Title: Transcription factor AP-2 gamma (Tfap2c) in Mus musculus

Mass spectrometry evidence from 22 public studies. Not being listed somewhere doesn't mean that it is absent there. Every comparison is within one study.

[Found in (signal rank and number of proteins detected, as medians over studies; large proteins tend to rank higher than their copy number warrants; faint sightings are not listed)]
• blastocyst — no. 2000 of 5100 (2 studies, 1600 to 2400)
• embryonic stem cells — no. 3600 of 6600 (8 studies, middle half 3200 to 4200)
• CGR8 cells — no. 3600 of 6000 (1 study)
• pluripotent stem cells — no. 4100 of 7000 (1 study)
• paw skin — no. 4100 of 6900 (2 studies, 3700 to 4500)

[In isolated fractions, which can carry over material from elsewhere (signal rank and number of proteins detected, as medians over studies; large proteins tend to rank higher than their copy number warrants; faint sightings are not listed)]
• embryonic stem cells, acid-extracted histones — no. 350 of 1200 (1 study)
• embryonic stem cells, chromatin — no. 1200 of 7900 (1 study)
• pluripotent stem cells, chromatin — no. 1200 of 5600 (1 study)

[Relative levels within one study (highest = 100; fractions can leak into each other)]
• blastocyst 100, 8-cell embryo 54, morula 50, late 1-cell embryo 23, down to 4-cell embryo 22
• fractions of neural stem cells: nucleus 100, cytosol 13, whole 12

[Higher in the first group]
• mouse oocytes and preimplantation embryos | 8-cell embryo vs 4-cell embryo | 2.1-fold (n=3)
• blastocysts from C57BL/6J female x PWK/PhJ male mice, cultured in vitro from 8-cell embryos vs full-grown oocytes of C57BL/6J female mice | blastocyst vs full-grown oocyte | quantified only in Blastocyst (n=2)
• female 1.8 XX mouse embryonic stem cells | Klhl13 and Dusp9 heterozygous deletion vs XX wild type | 1.7-fold (n=6)
• 46C mouse embryonic stem cells | 2i + LIF medium vs serum + LIF medium | 1.8-fold (n=2)

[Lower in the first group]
• mouse embryonic stem cells (E14TG2a) differentiated towards epiblast-like cells | 24 h of epiblast-like cell induction vs untreated | 2.6-fold (n=4)
• mouse E14Tg2a embryonic stem cells | serum/LIF steady state vs 2iL ground state | 2.1-fold (n=3)
• mouse E14Tg2a embryonic stem cells | 2iL to serum/LIF for 1 day vs 2iL | quantified only in 2iL ground state (n=3)
• mouse embryonic stem cell-derived gastruloids | 96 h vs 0 h | quantified only in 0 h (n=3)
• mouse embryonic stem cell-derived gastruloids | 120 h vs 0 h | quantified only in 0 h (n=3)

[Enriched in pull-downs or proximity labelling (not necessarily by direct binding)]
• anti-KLF5 and control IgG immunoprecipitations from mouse trophoblast stem cells | KLF5 antibody pull-down vs IgG control | 3.5-fold (n=3)

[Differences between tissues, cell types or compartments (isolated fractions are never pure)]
• mouse neural stem cells | nucleus vs whole cell input | 7.5-fold higher (n=4)
• mouse neural stem cells | nucleus vs cytosol | 7.3-fold higher (n=4)

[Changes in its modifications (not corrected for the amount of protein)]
• S433 phosphorylation (Q61312): mouse embryonic stem cells (E14TG2a) differentiated towards epiblast-like cells | 72 h of epiblast-like cell induction vs untreated | quantified only in 0 min (n=4)
• S433 phosphorylation (UID7128): mouse IB10 embryonic stem cells | 1 Gy X-rays vs unirradiated, 0.5 h after irradiation | 1.5-fold lower (n=6)
• S433 phosphorylation (UID7128): mouse IB10 embryonic stem cells | 1 Gy X-rays vs unirradiated, 4 h after irradiation | 1.5-fold lower (n=6)